Protein content of blood plasma from control patients, measured undepleted by diaPASEF with nanoElute chromatography (rows 1–257 of 515)

EDTA plasma from age-matched control patients was digested without depleting abundant proteins. It was analysed by nanoflow liquid chromatography coupled to data-independent acquisition with trapped ion mobility separation. These controls are the comparison group for patients with a rare genetic skin disease.

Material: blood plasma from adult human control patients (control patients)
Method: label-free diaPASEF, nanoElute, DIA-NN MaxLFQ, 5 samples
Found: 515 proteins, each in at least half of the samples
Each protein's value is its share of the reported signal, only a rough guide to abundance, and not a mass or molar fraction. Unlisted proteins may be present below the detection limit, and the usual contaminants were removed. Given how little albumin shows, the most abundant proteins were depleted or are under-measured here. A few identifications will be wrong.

| gene | protein id | abundance (%) | seen in |
| --- | --- | --- | --- |
| ALB | P02768 | 4.6 | 5/5 |
| TF | P02787 | 3.4 | 5/5 |
| APOA1 | P02647 | 3.3 | 5/5 |
| A2M | P01023 | 2.9 | 5/5 |
| IGKV3-20 | P01619 | 2.8 | 5/5 |
| FGB | P02675 | 2.7 | 5/5 |
| FGA | P02671 | 2.6 | 5/5 |
| HP | P00738 | 2.2 | 5/5 |
| IGHG3 | P01860 | 2 | 5/5 |
| FGG | P02679 | 1.9 | 5/5 |
| SERPINA1 | P01009 | 1.9 | 5/5 |
| HPX | P02790 | 1.9 | 5/5 |
| APOA4 | P06727 | 1.8 | 5/5 |
| GC | P02774 | 1.7 | 5/5 |
| KNG1 | P01042 | 1.6 | 5/5 |
| SERPINA3 | P01011 | 1.6 | 5/5 |
| C3 | P01024 | 1.5 | 5/5 |
| C4B | P0C0L5 | 1.4 | 5/5 |
| ORM2 | P19652 | 1.3 | 5/5 |
| VTN | P04004 | 1.3 | 5/5 |
| ORM1 | P02763 | 1.2 | 5/5 |
| FN1 | P02751 | 1.2 | 5/5 |
| IGHM | P01871 | 1.1 | 5/5 |
| IGHG1 | P01857 | 1.1 | 5/5 |
| PLG | P00747 | 1 | 5/5 |
| IGLV1-51 | P01701 | 0.98 | 5/5 |
| IGHV3-30/IGHV3-30-5 | P01768 | 0.96 | 5/5 |
| IGHA1 | P01876 | 0.94 | 5/5 |
| C4BPA | P04003 | 0.93 | 5/5 |
| SERPINC1 | P01008 | 0.91 | 5/5 |
| ITIH2 | P19823 | 0.91 | 5/5 |
| IGKV3D-11/IGKV3-11 | A0A0A0MRZ8 | 0.91 | 5/5 |
| CFH | P08603 | 0.89 | 5/5 |
| AHSG | P02765 | 0.82 | 5/5 |
| CP | P00450 | 0.79 | 5/5 |
| IGHV3-7 | P01780 | 0.77 | 5/5 |
| APOB | P04114 | 0.77 | 5/5 |
| SAA4 | P35542 | 0.71 | 5/5 |
| IGLC3 | P0DOY3 | 0.69 | 5/5 |
| APOA2 | P02652 | 0.68 | 5/5 |
| IGLV2-8 | P01709 | 0.66 | 5/5 |
| GSN | P06396 | 0.64 | 5/5 |
| ITIH4 | Q14624 | 0.63 | 5/5 |
| F2 | P00734 | 0.62 | 5/5 |
| CFB | P00751 | 0.6 | 5/5 |
| AFM | P43652 | 0.59 | 5/5 |
| SERPING1 | P05155 | 0.57 | 5/5 |
| AMBP | P02760 | 0.56 | 5/5 |
| APOE | P02649 | 0.56 | 5/5 |
| SERPIND1 | P05546 | 0.56 | 5/5 |
| C1S | P09871 | 0.55 | 5/5 |
| AZGP1 | P25311 | 0.55 | 5/5 |
| IGKC | P01834 | 0.48 | 5/5 |
| APOC3 | P02656 | 0.47 | 5/5 |
| APOH | P02749 | 0.45 | 5/5 |
| SERPINF2 | P08697 | 0.44 | 5/5 |
| P0DOX5 | P0DOX5 | 0.44 | 5/5 |
| IGKV4-1 | P06312 | 0.44 | 5/5 |
| CLU | P10909 | 0.43 | 5/5 |
| LRG1 | P02750 | 0.42 | 5/5 |
| PON1 | P27169 | 0.41 | 5/5 |
| IGKV2D-29 | A0A075B6S2 | 0.41 | 5/5 |
| IGHV4-34 | P06331 | 0.41 | 5/5 |
| A1BG | P04217 | 0.4 | 5/5 |
| CD5L | O43866 | 0.39 | 5/5 |
| TTR | P02766 | 0.38 | 5/5 |
| APOL1 | O14791 | 0.38 | 5/5 |
| APOD | P05090 | 0.37 | 5/5 |
| ITIH1 | P19827 | 0.37 | 5/5 |
| APOC1 | P02654 | 0.36 | 5/5 |
| C1QC | P02747 | 0.35 | 5/5 |
| IGHV5-51 | A0A0C4DH38 | 0.35 | 5/5 |
| C5 | P01031 | 0.35 | 5/5 |
| IGLL1 | P15814 | 0.34 | 5/5 |
| IGLL5 | B9A064 | 0.33 | 5/5 |
| C9 | P02748 | 0.33 | 5/5 |
| IGKV3D-15 | A0A087WSY6 | 0.31 | 5/5 |
| SERPINA6 | P08185 | 0.31 | 5/5 |
| TNXB | P22105 | 0.3 | 5/5 |
| PROS1 | P07225 | 0.3 | 5/5 |
| IGHG4 | P01861 | 0.29 | 5/5 |
| JCHAIN | P01591 | 0.28 | 5/5 |
| IGHV1-69 | P01742 | 0.28 | 5/5 |
| HRG | P04196 | 0.27 | 5/5 |
| RBP4 | P02753 | 0.27 | 5/5 |
| C8B | P07358 | 0.27 | 5/5 |
| APCS | P02743 | 0.26 | 5/5 |
| C1QA | P02745 | 0.26 | 5/5 |
| IGHV3-49 | A0A0A0MS15 | 0.26 | 5/5 |
| IGLV3-9 | A0A075B6K5 | 0.25 | 5/5 |
| ADIPOQ | Q15848 | 0.24 | 5/5 |
| AGT | P01019 | 0.24 | 5/5 |
| SERPINA4 | P29622 | 0.23 | 5/5 |
| KLKB1 | P03952 | 0.23 | 5/5 |
| C8A | P07357 | 0.22 | 5/5 |
| PGLYRP2 | Q96PD5 | 0.22 | 5/5 |
| PON3 | Q15166 | 0.21 | 5/5 |
| C1R | P00736 | 0.21 | 5/5 |
| IGHV1-2 | P23083 | 0.21 | 5/5 |
| IGLV3-10 | A0A075B6K4 | 0.21 | 5/5 |
| LUM | P51884 | 0.21 | 5/5 |
| C7 | P10643 | 0.19 | 5/5 |
| CPN2 | P22792 | 0.19 | 5/5 |
| HPR | P00739 | 0.19 | 5/5 |
| C1QB | P02746 | 0.19 | 5/5 |
| CFI | P05156 | 0.18 | 5/5 |
| CPB2 | Q96IY4 | 0.18 | 5/5 |
| ACTB/ACTG1 | P60709 | 0.18 | 5/5 |
| C6 | P13671 | 0.17 | 5/5 |
| P0DOX3 | P0DOX3 | 0.17 | 5/5 |
| SERPINA7 | P05543 | 0.17 | 5/5 |
| F12 | P00748 | 0.16 | 5/5 |
| IGHV1-45 | A0A0A0MS14 | 0.16 | 5/5 |
| ECM1 | Q16610 | 0.16 | 5/5 |
| SERPINF1 | P36955 | 0.16 | 5/5 |
| DEFA1/DEFA3 | P59665 | 0.16 | 5/5 |
| APOM | O95445 | 0.15 | 5/5 |
| FCN3 | O75636 | 0.15 | 5/5 |
| C2 | P06681 | 0.15 | 5/5 |
| CFP | P27918 | 0.14 | 5/5 |
| APOC2 | P02655 | 0.14 | 5/5 |
| IGLV7-46 | A0A075B6I9 | 0.14 | 5/5 |
| IGLV4-69 | A0A075B6H9 | 0.14 | 5/5 |
| IGHV3-13 | P01766 | 0.14 | 5/5 |
| CFHR2 | P36980 | 0.14 | 5/5 |
| IGHV3-15 | A0A0B4J1V0 | 0.14 | 5/5 |
| CLEC3B | P05452 | 0.13 | 5/5 |
| LCAT | P04180 | 0.13 | 5/5 |
| C8G | P07360 | 0.13 | 5/5 |
| F10 | P00742 | 0.13 | 5/5 |
| IGHV3-72 | A0A0B4J1Y9 | 0.12 | 5/5 |
| SELENOP | P49908 | 0.12 | 5/5 |
| ITIH3 | Q06033 | 0.12 | 5/5 |
| IGLV8-61 | A0A075B6I0 | 0.12 | 5/5 |
| IGKV3-7 | A0A075B6H7 | 0.11 | 5/5 |
| IGLV9-49 | A0A0B4J1Y8 | 0.11 | 5/5 |
| IGHV3-35 | A0A0C4DH35 | 0.11 | 5/5 |
| MBL2 | P11226 | 0.11 | 5/5 |
| IGKV1-27 | A0A075B6S5 | 0.1 | 5/5 |
| SHBG | P04278 | 0.1 | 5/5 |
| IGFALS | P35858 | 0.1 | 5/5 |
| ATRN | O75882 | 0.1 | 5/5 |
| C1RL | Q9NZP8 | 0.097 | 5/5 |
| IGKV2D-24/IGKV2-24 | A0A075B6R9 | 0.095 | 5/5 |
| IGLV1-47 | P01700 | 0.094 | 5/5 |
| IGKV2-28/IGKV2D-28 | A0A075B6P5 | 0.093 | 5/5 |
| IGLV3-19 | P01714 | 0.093 | 5/5 |
| FBLN1 | P23142 | 0.09 | 5/5 |
| IGKV1-5 | P01602 | 0.09 | 5/5 |
| COL6A3 | P12111 | 0.086 | 5/5 |
| PF4 | P02776 | 0.086 | 5/5 |
| CFHR1 | Q03591 | 0.084 | 5/5 |
| IGHV3-9/IGHV3-43D | P01782 | 0.082 | 5/5 |
| HABP2 | Q14520 | 0.082 | 5/5 |
| IGKV1-17 | P01599 | 0.082 | 5/5 |
| GPX3 | P22352 | 0.081 | 5/5 |
| LGALS3BP | Q08380 | 0.081 | 5/5 |
| HGFAC | Q04756 | 0.08 | 5/5 |
| P0DOX2 | P0DOX2 | 0.079 | 5/5 |
| F9 | P00740 | 0.077 | 5/5 |
| PLTP | P55058 | 0.074 | 5/5 |
| IGLV3-1 | P01715 | 0.073 | 5/5 |
| CFHR5 | Q9BXR6 | 0.073 | 5/5 |
| BTD | P43251 | 0.072 | 5/5 |
| IGLV2-18 | A0A075B6J9 | 0.07 | 5/5 |
| C4BPB | P20851 | 0.07 | 5/5 |
| IGFBP3 | P17936 | 0.07 | 5/5 |
| LPA | P08519 | 0.069 | 5/5 |
| HBD | P02042 | 0.069 | 5/5 |
| IGLC7 | A0M8Q6 | 0.068 | 5/5 |
| CD14 | P08571 | 0.068 | 5/5 |
| IGHV3-43 | A0A0B4J1X8 | 0.068 | 5/5 |
| IGLV3-25 | P01717 | 0.067 | 5/5 |
| IGKV1-39/IGKV1D-39 | P01597 | 0.066 | 5/5 |
| IGHV4-28 | A0A0C4DH34 | 0.063 | 5/5 |
| MST1 | P26927 | 0.06 | 5/5 |
| GPLD1 | P80108 | 0.059 | 5/5 |
| IGHA2 | P01877 | 0.059 | 4/5 |
| PPBP | P02775 | 0.057 | 5/5 |
| LTF | P02788 | 0.056 | 5/5 |
| VWF | P04275 | 0.055 | 5/5 |
| PRG4 | Q92954 | 0.053 | 5/5 |
| CPN1 | P15169 | 0.053 | 5/5 |
| TGFBI | Q15582 | 0.052 | 5/5 |
| IGLV5-45 | A0A087WSX0 | 0.052 | 5/5 |
| MASP1 | P48740 | 0.051 | 5/5 |
| B2M | P61769 | 0.05 | 5/5 |
| F13B | P05160 | 0.049 | 5/5 |
| F5 | P12259 | 0.048 | 5/5 |
| IGHG2 | P01859 | 0.047 | 5/5 |
| BCHE | P06276 | 0.047 | 5/5 |
| IGLV6-57 | P01721 | 0.047 | 5/5 |
| SELL | P14151 | 0.045 | 5/5 |
| F13A1 | P00488 | 0.042 | 5/5 |
| LYZ | P61626 | 0.042 | 5/5 |
| CETP | P11597 | 0.041 | 5/5 |
| PROZ | P22891 | 0.041 | 5/5 |
| PI16 | Q6UXB8 | 0.04 | 5/5 |
| QSOX1 | O00391 | 0.04 | 5/5 |
| IGHV3-64D | A0A0J9YX35 | 0.04 | 5/5 |
| UBB/UBC/RPS27A/… | P0CG47 | 0.04 | 5/5 |
| IGKV6-21 | A0A0C4DH24 | 0.04 | 5/5 |
| IGLV1-40 | P01703 | 0.039 | 5/5 |
| F11 | P03951 | 0.039 | 5/5 |
| CDH5 | P33151 | 0.039 | 5/5 |
| PCYOX1 | Q9UHG3 | 0.038 | 5/5 |
| IGLV3-21 | P80748 | 0.038 | 4/5 |
| IGKV1-8 | A0A0C4DH67 | 0.038 | 5/5 |
| THBS1 | P07996 | 0.037 | 5/5 |
| SERPINA5 | P05154 | 0.035 | 5/5 |
| CD44 | P16070 | 0.035 | 5/5 |
| SERPINA10 | Q9UK55 | 0.035 | 5/5 |
| LDHB | P07195 | 0.035 | 5/5 |
| EFEMP1 | Q12805 | 0.034 | 5/5 |
| IGHD | P01880 | 0.032 | 5/5 |
| GAPDH | P04406 | 0.031 | 5/5 |
| IGKV1-16 | P04430 | 0.03 | 5/5 |
| IGLV3-27 | P01718 | 0.03 | 5/5 |
| CST3 | P01034 | 0.03 | 5/5 |
| GP1BA | P07359 | 0.029 | 5/5 |
| LBP | P18428 | 0.028 | 5/5 |
| APOF | Q13790 | 0.027 | 5/5 |
| APOC4 | P55056 | 0.027 | 5/5 |
| HSPA6 | P17066 | 0.027 | 5/5 |
| CRTAC1 | Q9NQ79 | 0.027 | 5/5 |
| PROC | P04070 | 0.027 | 5/5 |
| MASP2 | O00187 | 0.026 | 5/5 |
| RAP1B | P61224 | 0.024 | 5/5 |
| PIGR | P01833 | 0.024 | 5/5 |
| IL1RAP | Q9NPH3 | 0.024 | 5/5 |
| COMP | P49747 | 0.023 | 5/5 |
| PZP | P20742 | 0.023 | 4/5 |
| SPP2 | Q13103 | 0.022 | 5/5 |
| FLNA | P21333 | 0.022 | 5/5 |
| MENT | Q9BUN1 | 0.021 | 5/5 |
| IGKV1D-33/IGKV1-33 | P01593 | 0.021 | 5/5 |
| CFD | P00746 | 0.021 | 5/5 |
| IGF2 | P01344 | 0.02 | 5/5 |
| IGHV3-74 | A0A0B4J1X5 | 0.02 | 5/5 |
| IGHV3-73 | A0A0B4J1V6 | 0.02 | 5/5 |
| IGLV4-60 | A0A075B6I1 | 0.02 | 4/5 |
| PRDX2 | P32119 | 0.02 | 5/5 |
| FCN2 | Q15485 | 0.02 | 5/5 |
| PFN1 | P07737 | 0.019 | 5/5 |
| BST1 | Q10588 | 0.019 | 5/5 |
| IGLV5-39 | A0A0G2JS06 | 0.019 | 3/5 |
| FETUB | Q9UGM5 | 0.019 | 5/5 |
| PLXDC2 | Q6UX71 | 0.019 | 5/5 |
| DBH | P09172 | 0.019 | 5/5 |
| CAMP | P49913 | 0.019 | 5/5 |
| S100A8 | P05109 | 0.018 | 5/5 |
| HSPA5 | P11021 | 0.018 | 5/5 |
| DSP | P15924 | 0.018 | 5/5 |
| IGHV3-64 | A0A075B6Q5 | 0.018 | 5/5 |
| CFHR4 | Q92496 | 0.017 | 5/5 |
| C4A | P0C0L4 | 0.017 | 5/5 |
| TFRC | P02786 | 0.016 | 5/5 |

The list is led by albumin, transferrin, apolipoprotein A-I, alpha-2-macroglobulin and the fibrinogen chains, the classic high-abundance plasma proteins. A few immunoglobulin variable segments rank high, reflecting donor-specific antibodies. Haemoglobin and carbonic anhydrase 1 point to a small red blood cell contribution.